**Cytochrome c oxidase subunit Va (COX5) in Candida albicans**

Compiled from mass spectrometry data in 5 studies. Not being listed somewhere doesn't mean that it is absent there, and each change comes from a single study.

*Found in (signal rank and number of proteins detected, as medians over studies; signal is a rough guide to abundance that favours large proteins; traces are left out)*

  cultured cells  no. 330 of 3600 (3 studies, 130 to 490)
  bone marrow-derived macrophages (Mus musculus with Candida albicans)  no. 600 of 9300 (1 study)

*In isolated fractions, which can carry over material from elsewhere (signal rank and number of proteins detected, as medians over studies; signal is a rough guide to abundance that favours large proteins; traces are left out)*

  cultured cells, mitochondria  no. 69 of 2000 (1 study)

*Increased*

  Candida albicans SC5314 cells | Spider medium vs YNB minimal medium | 1.7× (n=4)